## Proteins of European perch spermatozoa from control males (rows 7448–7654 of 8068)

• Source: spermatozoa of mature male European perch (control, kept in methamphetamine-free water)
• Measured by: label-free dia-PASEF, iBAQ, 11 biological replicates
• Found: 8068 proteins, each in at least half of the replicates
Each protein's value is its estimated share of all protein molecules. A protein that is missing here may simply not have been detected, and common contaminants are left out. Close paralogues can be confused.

• PFLUV_G00065170, Hemicentin-2; 1.3 ppm
• EPR50_G00041260, J domain-containing protein; 1.3 ppm, found in 6 of 11
• PFLUV_G00074510, Uncharacterized protein; 1.3 ppm, found in 7 of 11
• EPR50_G00046400, Rho GTPase-activating protein 25; 1.3 ppm, found in 6 of 11
• PFLUV_G00191640, Integrin-linked protein kinase; 1.3 ppm, found in 10 of 11
• EPR50_G00201100, HEAT repeat-containing protein 5A; 1.3 ppm, found in 8 of 11
• EPR50_G00086720, PNPLA domain-containing protein; 1.3 ppm, found in 6 of 11
• EPR50_G00035510, 4-phosphopantetheine phosphatase; 1.3 ppm, found in 6 of 11
• PFLUV_G00174630, Fas-binding factor 1 C-terminal domain-containing protein; 1.3 ppm, found in 6 of 11
• EPR50_G00096560, Importin-13; 1.3 ppm, found in 9 of 11
• PFLUV_G00035300, adenylate cyclase; 1.3 ppm, found in 7 of 11
• PFLUV_G00095110, Wee1-like protein kinase; 1.3 ppm, found in 6 of 11
• PFLUV_G00085420, Histone-lysine N-methyltransferase ASH1L; 1.3 ppm, found in 7 of 11
• PFLUV_G00199890, Laminin G domain-containing protein; 1.3 ppm, found in 9 of 11
• EPR50_G00079800, Agrin; 1.3 ppm, found in 8 of 11
• EPR50_G00024440, Roundabout homolog 2-like; 1.3 ppm, found in 6 of 11
• PFLUV_G00012800, RING-type E3 ubiquitin transferase; 1.3 ppm, found in 6 of 11
• PFLUV_G00243210, Thioredoxin domain-containing protein; 1.3 ppm, found in 6 of 11
• PFLUV_G00225600, Fibroblast growth factor receptor; 1.3 ppm, found in 6 of 11
• PFLUV_G00047060, RING-type domain-containing protein; 1.3 ppm, found in 7 of 11
• EPR50_G00013320, FHA domain-containing protein; 1.3 ppm, found in 8 of 11
• EPR50_G00237580, PDZ domain-containing protein; 1.3 ppm, found in 8 of 11
• EPR50_G00092160, protein-tyrosine-phosphatase; 1.3 ppm, found in 7 of 11
• EPR50_G00111590, PLD phosphodiesterase domain-containing protein; 1.3 ppm, found in 6 of 11
• EPR50_G00012620, Phosphodiesterase; 1.3 ppm, found in 7 of 11
• PFLUV_G00050070, Sema domain-containing protein; 1.3 ppm, found in 9 of 11
• EPR50_G00077820, Kinesin-like protein KIF1B; 1.3 ppm
• EPR50_G00118680, PHD-type domain-containing protein; 1.3 ppm, found in 8 of 11
• EPR50_G00176740, Kinesin motor domain-containing protein; 1.3 ppm, found in 8 of 11
• EPR50_G00207030, Protein kinase domain-containing protein; 1.3 ppm, found in 7 of 11
• PFLUV_G00049930, C2H2-type domain-containing protein; 1.3 ppm, found in 8 of 11
• EPR50_G00029890, Ryanodine receptor 1; 1.3 ppm
• EPR50_G00117210, BTB domain-containing protein; 1.3 ppm, found in 6 of 11
• PFLUV_G00115600, Mitochondrial import receptor subunit TOM70; 1.3 ppm, found in 7 of 11
• PFLUV_G00091230, VWFA domain-containing protein; 1.3 ppm, found in 7 of 11
• PFLUV_G00258440, ribonuclease III; 1.3 ppm, found in 6 of 11
• EPR50_G00160160, Cyclic nucleotide-binding domain-containing protein; 1.3 ppm, found in 6 of 11
• EPR50_G00018640, phosphatidylinositol-3,4-bisphosphate 4-phosphatase; 1.3 ppm, found in 7 of 11
• EPR50_G00155410, TNRC6 PABC binding domain-containing protein; 1.3 ppm, found in 7 of 11
• PFLUV_G00253280, HECT-type E3 ubiquitin transferase; 1.3 ppm, found in 10 of 11
• PFLUV_G00065240, Transmembrane protein 132C; 1.3 ppm, found in 6 of 11
• EPR50_G00088080, Protein phosphatase 1 regulatory subunit; 1.3 ppm, found in 6 of 11
• PFLUV_G00116920, Microtubule-associated tumor suppressor 1 homolog; 1.3 ppm, found in 8 of 11
• PFLUV_G00157550, Oxysterol-binding protein; 1.3 ppm, found in 6 of 11
• PFLUV_G00144810, HTH La-type RNA-binding domain-containing protein; 1.3 ppm, found in 6 of 11
• EPR50_G00231230, SEC7 domain-containing protein; 1.3 ppm, found in 7 of 11
• EPR50_G00046260, PP1-binding domain-containing protein; 1.3 ppm, found in 6 of 11
• EPR50_G00199900, C2 NT-type domain-containing protein; 1.3 ppm, found in 9 of 11
• PFLUV_G00146410, X-linked retinitis pigmentosa GTPase regulator; 1.3 ppm, found in 7 of 11
• PFLUV_G00135860, Laminin subunit alpha-3; 1.3 ppm, found in 8 of 11
• PFLUV_G00230280, C2H2-type domain-containing protein; 1.3 ppm, found in 7 of 11
• EPR50_G00014070, Polycystin-1; 1.3 ppm
• PFLUV_G00091820, Ras-GAP domain-containing protein; 1.3 ppm, found in 10 of 11
• EPR50_G00065230, NAC-A/B domain-containing protein; 1.3 ppm, found in 6 of 11
• PFLUV_G00222270, non-specific serine/threonine protein kinase; 1.3 ppm, found in 7 of 11
• PFLUV_G00192690, receptor protein-tyrosine kinase; 1.3 ppm, found in 7 of 11
• EPR50_G00020550, SMP-LTD domain-containing protein; 1.3 ppm, found in 8 of 11
• PFLUV_G00205690, CUB domain-containing protein; 1.3 ppm, found in 6 of 11
• PFLUV_G00030660, Orc1-like AAA ATPase domain-containing protein; 1.3 ppm, found in 9 of 11
• PFLUV_G00145900, Dopey N-terminal domain-containing protein; 1.3 ppm, found in 9 of 11
• PFLUV_G00202610, Protein kinase domain-containing protein; 1.3 ppm, found in 7 of 11
• PFLUV_G00158390, Zinc finger protein 40; 1.3 ppm
• PFLUV_G00144660, Bile salt export pump; 1.3 ppm, found in 7 of 11
• EPR50_G00176390, Lysosomal-trafficking regulator; 1.3 ppm
• PFLUV_G00126460, Follistatin-related protein 5; 1.3 ppm, found in 7 of 11
• EPR50_G00154330, Fibronectin type-III domain-containing protein; 1.3 ppm, found in 7 of 11
• PFLUV_G00040780, Membrane-associated guanylate kinase, WW and PDZ domain-containing protein 1; 1.3 ppm, found in 7 of 11
• PFLUV_G00078300, Chorein N-terminal domain-containing protein; 1.3 ppm
• PFLUV_G00113270, BTB domain-containing protein; 1.3 ppm, found in 8 of 11
• EPR50_G00013410, S1 motif domain-containing protein; 1.3 ppm, found in 8 of 11
• EPR50_G00156040, DNA polymerase; 1.3 ppm, found in 8 of 11
• EPR50_G00160140, Phosphoinositide phospholipase C; 1.3 ppm, found in 6 of 11
• PFLUV_G00101880, Uncharacterized protein; 1.3 ppm, found in 7 of 11
• EPR50_G00066980, Collagen alpha-1(XIV) chain; 1.3 ppm, found in 9 of 11
• PFLUV_G00150830, Titin; 1.3 ppm
• EPR50_G00076820, Voltage-dependent L-type calcium channel subunit alpha; 1.3 ppm, found in 6 of 11
• PFLUV_G00081790, SOGA coiled-coil domain-containing protein; 1.3 ppm, found in 7 of 11
• EPR50_G00196830, Arf-GAP with Rho-GAP domain, ANK repeat and PH domain-containing protein 2; 1.3 ppm, found in 8 of 11
• EPR50_G00019420, Uncharacterized protein; 1.3 ppm, found in 8 of 11
• EPR50_G00220080, SCO-spondin; 1.3 ppm
• PFLUV_G00021830, MPN domain-containing protein; 1.3 ppm, found in 9 of 11
• PFLUV_G00046560, Calcium-transporting ATPase; 1.3 ppm, found in 9 of 11
• PFLUV_G00126060, Slit homolog 3 (Drosophila); 1.3 ppm, found in 6 of 11
• EPR50_G00101350, PIN domain-containing protein; 1.3 ppm, found in 6 of 11
• PFLUV_G00224310, Thrombospondin-like N-terminal domain-containing protein; 1.3 ppm, found in 7 of 11
• EPR50_G00201370, A kinase (PRKA) anchor protein 6; 1.3 ppm
• EPR50_G00053950, Fibrillar collagen NC1 domain-containing protein; 1.3 ppm, found in 7 of 11
• EPR50_G00178800, Importin N-terminal domain-containing protein; 1.3 ppm, found in 8 of 11
• EPR50_G00209040, HTH La-type RNA-binding domain-containing protein; 1.3 ppm, found in 6 of 11
• EPR50_G00088840, Annexin; 1.3 ppm, found in 8 of 11
• PFLUV_G00223140, Methylcytosine dioxygenase TET; 1.3 ppm, found in 10 of 11
• PFLUV_G00067640, ABC transporter domain-containing protein; 1.3 ppm, found in 10 of 11
• EPR50_G00087740, RFX-type winged-helix domain-containing protein; 1.3 ppm, found in 8 of 11
• EPR50_G00175350, DUF4657 domain-containing protein; 1.3 ppm, found in 6 of 11
• EPR50_G00087260, Pleckstrin homology domain containing A5; 1.3 ppm, found in 6 of 11
• EPR50_G00121480, Collagen alpha-3(VI) chain; 1.3 ppm, found in 10 of 11
• PFLUV_G00096320, F-box domain-containing protein; 1.3 ppm, found in 6 of 11
• PFLUV_G00128880, EFR3 homolog A (S. cerevisiae); 1.3 ppm, found in 7 of 11
• EPR50_G00108560, HMG box domain-containing protein; 1.3 ppm, found in 6 of 11
• PFLUV_G00232960, Unconventional myosin-VI; 1.3 ppm, found in 8 of 11
• EPR50_G00047390, Voltage-dependent N-type calcium channel subunit alpha; 1.3 ppm, found in 10 of 11
• EPR50_G00082010, Myosin tail domain-containing protein; 1.3 ppm, found in 7 of 11
• PFLUV_G00143730, peptide-O-fucosyltransferase; 1.3 ppm, found in 9 of 11
• PFLUV_G00256880, Protein tyrosine phosphatase receptor type N2; 1.3 ppm, found in 6 of 11
• PFLUV_G00058740, DH domain-containing protein; 1.3 ppm, found in 7 of 11
• PFLUV_G00155270, Pumilio homolog 1; 1.3 ppm, found in 6 of 11
• PFLUV_G00236800, DUF4592 domain-containing protein; 1.3 ppm, found in 8 of 11
• PFLUV_G00047680, Synaptonemal complex protein 1; 1.3 ppm, found in 6 of 11
• PFLUV_G00167820, ubiquitinyl hydrolase 1; 1.3 ppm, found in 7 of 11
• PFLUV_G00139110, DNA helicase; 1.3 ppm, found in 8 of 11
• EPR50_G00215500, SH3 and multiple ankyrin repeat domains protein 1; 1.3 ppm, found in 9 of 11
• EPR50_G00083310, A-kinase anchor protein 13-like; 1.3 ppm, found in 6 of 11
• PFLUV_G00065880, N-acetyltransferase domain-containing protein; 1.3 ppm, found in 8 of 11
• PFLUV_G00103300, Splicing factor 3B subunit 3; 1.3 ppm, found in 6 of 11
• EPR50_G00182020, SEC7 domain-containing protein; 1.3 ppm
• EPR50_G00021820, Ras and Rab interactor 2; 1.3 ppm, found in 7 of 11
• EPR50_G00020080, AAA+ ATPase domain-containing protein; 1.3 ppm, found in 8 of 11
• PFLUV_G00222090, Helicase ATP-binding domain-containing protein; 1.3 ppm, found in 6 of 11
• PFLUV_G00003160, Anaphylatoxin-like domain-containing protein; 1.3 ppm, found in 8 of 11
• PFLUV_G00239000, Rho-GAP domain-containing protein; 1.3 ppm, found in 8 of 11
• EPR50_G00234500, Uncharacterized protein; 1.3 ppm, found in 7 of 11
• EPR50_G00049200, Poly [ADP-ribose] polymerase; 1.2 ppm, found in 7 of 11
• EPR50_G00069840, Protein Jumonji; 1.2 ppm, found in 7 of 11
• PFLUV_G00007820, UBA domain-containing protein; 1.2 ppm, found in 7 of 11
• PFLUV_G00097570, Ras-specific guanine nucleotide-releasing factor 1; 1.2 ppm, found in 8 of 11
• PFLUV_G00063750, Sema domain-containing protein; 1.2 ppm, found in 8 of 11
• PFLUV_G00057480, RNA helicase; 1.2 ppm, found in 6 of 11
• EPR50_G00138090, G-protein coupled receptors family 3 profile domain-containing protein; 1.2 ppm, found in 7 of 11
• EPR50_G00072570, Nck-associated protein 5 C-terminal domain-containing protein; 1.2 ppm, found in 8 of 11
• EPR50_G00155250, Myosin motor domain-containing protein; 1.2 ppm, found in 10 of 11
• EPR50_G00152020, ARID domain-containing protein; 1.2 ppm, found in 9 of 11
• PFLUV_G00200880, Phosphodiesterase; 1.2 ppm, found in 7 of 11
• EPR50_G00209250, B-related factor 1; 1.2 ppm, found in 6 of 11
• EPR50_G00178070, WD repeat- and FYVE domain-containing protein 4; 1.2 ppm
• PFLUV_G00132010, Complement component C8 beta chain; 1.2 ppm, found in 6 of 11
• PFLUV_G00020630, B box-type domain-containing protein; 1.2 ppm, found in 6 of 11
• PFLUV_G00036390, Microtubule-associated protein 1A; 1.2 ppm
• EPR50_G00235000, NACHT domain-containing protein; 1.2 ppm, found in 6 of 11
• EPR50_G00006190, Kinesin motor domain-containing protein; 1.2 ppm, found in 6 of 11
• EPR50_G00241290, VPS9 domain-containing protein; 1.2 ppm, found in 8 of 11
• EPR50_G00178570, Coiled-coil SMC6 And NSE5 INteracting (CANIN) domain-containing protein; 1.2 ppm, found in 8 of 11
• PFLUV_G00201870, Transcription factor RFX3; 1.2 ppm, found in 6 of 11
• EPR50_G00108250, SAM domain-containing protein; 1.2 ppm, found in 6 of 11
• PFLUV_G00106490, PPM-type phosphatase domain-containing protein; 1.2 ppm, found in 7 of 11
• PFLUV_G00061950, Agrin; 1.2 ppm, found in 7 of 11
• PFLUV_G00056170, Bromodomain adjacent to zinc finger domain protein 2A; 1.2 ppm, found in 8 of 11
• EPR50_G00180300, Pecanex-like protein; 1.2 ppm, found in 9 of 11
• EPR50_G00066630, protein-tyrosine-phosphatase; 1.2 ppm, found in 6 of 11
• EPR50_G00197810, G-protein coupled receptors family 2 profile 2 domain-containing protein; 1.2 ppm, found in 8 of 11
• EPR50_G00223070, PH domain-containing protein; 1.2 ppm, found in 8 of 11
• PFLUV_G00040790, Peptidase M12B domain-containing protein; 1.2 ppm, found in 10 of 11
• EPR50_G00200930, Mitogen-activated protein kinase binding protein 1; 1.2 ppm, found in 8 of 11
• EPR50_G00079470, Msx2-interacting protein; 1.2 ppm, found in 9 of 11
• EPR50_G00040620, DMAP1-binding domain-containing protein; 1.2 ppm, found in 7 of 11
• PFLUV_G00202690, Semaphorin-3C; 1.2 ppm, found in 6 of 11
• PFLUV_G00164130, Tudor domain-containing protein 7B; 1.2 ppm, found in 8 of 11
• PFLUV_G00222910, C2 domain-containing protein; 1.2 ppm, found in 10 of 11
• EPR50_G00007340, C2H2-type domain-containing protein; 1.2 ppm, found in 7 of 11
• EPR50_G00098280, Groucho/TLE N-terminal Q-rich domain-containing protein; 1.2 ppm, found in 7 of 11
• EPR50_G00084630, F-actin monooxygenase; 1.2 ppm, found in 9 of 11
• PFLUV_G00125200, Synaptotagmin-like 4; 1.2 ppm, found in 6 of 11
• PFLUV_G00032130, Protein MRVI1; 1.2 ppm, found in 7 of 11
• EPR50_G00051220, Kinetochore protein NDC80; 1.2 ppm, found in 6 of 11
• PFLUV_G00030820, FH2 domain-containing protein; 1.2 ppm, found in 7 of 11
• EPR50_G00039840, Polybromo 1; 1.2 ppm, found in 8 of 11
• EPR50_G00071570, Polycomb group protein ASXL1; 1.2 ppm, found in 8 of 11
• PFLUV_G00106210, Uncharacterized protein; 1.2 ppm, found in 10 of 11
• EPR50_G00030260, Aftiphilin clathrin-binding box domain-containing protein; 1.2 ppm, found in 7 of 11
• EPR50_G00141410, RING-type E3 ubiquitin transferase; 1.2 ppm, found in 10 of 11
• EPR50_G00229470, MIF4G domain-containing protein; 1.2 ppm, found in 8 of 11
• PFLUV_G00069790, Tuftelin-interacting protein 11; 1.2 ppm, found in 7 of 11
• PFLUV_G00204300, PID domain-containing protein; 1.2 ppm, found in 8 of 11
• EPR50_G00125700, [histone H3]-lysine(4) N-methyltransferase; 1.2 ppm, found in 10 of 11
• EPR50_G00060450, ubiquitinyl hydrolase 1; 1.2 ppm, found in 7 of 11
• EPR50_G00014370, UDENN domain-containing protein; 1.2 ppm, found in 6 of 11
• PFLUV_G00009070, Anaphase-promoting complex subunit 4 WD40 domain-containing protein; 1.2 ppm, found in 7 of 11
• EPR50_G00244410, Adenomatous polyposis coli protein basic domain-containing protein; 1.2 ppm, found in 10 of 11
• EPR50_G00029470, Integrase catalytic domain-containing protein; 1.2 ppm, found in 8 of 11
• EPR50_G00125240, Upf1 domain-containing protein; 1.2 ppm, found in 6 of 11
• PFLUV_G00046880, Rho GTPase-activating protein 9; 1.2 ppm, found in 6 of 11
• PFLUV_G00071060, Vacuolar protein sorting-associated protein 13A; 1.2 ppm, found in 7 of 11
• EPR50_G00150040, Sorting nexin 13; 1.2 ppm, found in 6 of 11
• PFLUV_G00205010, ZSWIM4-8 C-terminal domain-containing protein; 1.2 ppm, found in 7 of 11
• EPR50_G00024960, Ig-like domain-containing protein; 1.2 ppm, found in 10 of 11
• PFLUV_G00069620, Cardiomyopathy-associated protein 5; 1.2 ppm, found in 8 of 11
• EPR50_G00010720, Kinesin motor domain-containing protein; 1.2 ppm, found in 7 of 11
• PFLUV_G00129530, Glycogen debranching enzyme; 1.2 ppm, found in 8 of 11
• EPR50_G00063990, Pyruvate kinase; 1.2 ppm, found in 8 of 11
• EPR50_G00030240, PDZ domain-containing protein; 1.2 ppm
• PFLUV_G00198590, Uncharacterized protein; 1.2 ppm, found in 6 of 11
• EPR50_G00157860, RING-type E3 ubiquitin transferase; 1.2 ppm, found in 8 of 11
• EPR50_G00165560, FERM domain-containing protein; 1.2 ppm, found in 10 of 11
• EPR50_G00155520, Ion transport domain-containing protein; 1.2 ppm, found in 8 of 11
• EPR50_G00224540, Phospholipid-transporting ATPase; 1.2 ppm, found in 7 of 11
• PFLUV_G00126330, Uncharacterized protein; 1.2 ppm, found in 9 of 11
• EPR50_G00058970, Neural-cadherin; 1.2 ppm, found in 7 of 11
• PFLUV_G00110140, Obscurin-like; 1.2 ppm
• PFLUV_G00141740, Nck-associated protein 5 C-terminal domain-containing protein; 1.2 ppm, found in 7 of 11
• PFLUV_G00148020, INTS6/SAGE1/DDX26B/CT45 C-terminal domain-containing protein; 1.2 ppm, found in 7 of 11
• PFLUV_G00240340, Oxysterol-binding protein; 1.2 ppm, found in 6 of 11
• PFLUV_G00262560, Laminin subunit beta-1-like; 1.2 ppm, found in 7 of 11
• PFLUV_G00056570, Fibulin-2; 1.2 ppm, found in 6 of 11
• PFLUV_G00258550, Uncharacterized protein; 1.2 ppm, found in 8 of 11
• PFLUV_G00137870, Coatomer subunit beta; 1.2 ppm, found in 6 of 11
• PFLUV_G00137750, Uncharacterized protein; 1.2 ppm
• EPR50_G00012550, C2H2-type domain-containing protein; 1.2 ppm, found in 7 of 11
• PFLUV_G00273880, Microtubule-associated protein; 1.2 ppm, found in 7 of 11